== Pseudomonas putida Solute-binding protein family 3/N-terminal domain-containing protein (PP_4200) ==

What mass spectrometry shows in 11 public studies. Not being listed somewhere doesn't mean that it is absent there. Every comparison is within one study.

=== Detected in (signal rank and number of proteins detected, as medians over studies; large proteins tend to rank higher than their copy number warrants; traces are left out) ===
- cultured cells; rank 1200 of 2100 (10 studies, middle half 1000 to 1300)

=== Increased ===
- isoprenol vs no isoprenol, in Pseudomonas putida KT2440 strain HGL0640 cultured in M9 glucose medium: 1.8x (n=3)
- CRISPRi PP_0814+PP_0815+PP_1506 vs control strain, in Pseudomonas putida KT2440 CRISPRi strains engineered for isoprenol production: 1.6x (n=3)
- 30 mM NaF vs no NaF in PP_3125 deletion, in Pseudomonas putida KT2440 cells in early exponential growth: 2x (n=3)
- 0.2 mM NaF vs no NaF in crcB deletion, in Pseudomonas putida KT2440 cells in early exponential growth: 1.6x (n=3)